Title: mRpL4 (Large ribosomal subunit protein uL4m), Drosophila melanogaster

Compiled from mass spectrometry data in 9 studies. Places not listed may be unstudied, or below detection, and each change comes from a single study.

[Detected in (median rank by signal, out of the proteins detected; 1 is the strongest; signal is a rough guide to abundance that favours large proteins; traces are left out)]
  flight muscle | #530 of 2200 (1 study)
  whole body | #2700 of 4900 (2 studies, 1400 to 4000)
  prepupa | #3300 of 6900 (1 study)
  head | #3000 of 5300 (3 studies, 2600 to 4300)
  testis | #3300 of 5700 (1 study)

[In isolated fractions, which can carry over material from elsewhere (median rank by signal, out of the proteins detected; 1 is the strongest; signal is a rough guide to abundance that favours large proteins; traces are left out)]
  Kc167 cells, nucleus | #820 of 3600 (1 study)

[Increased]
  whole third instar Drosophila melanogaster larvae | heterozygous atg2 mutation vs mtDNA mutator alone | 1.6x (n=4)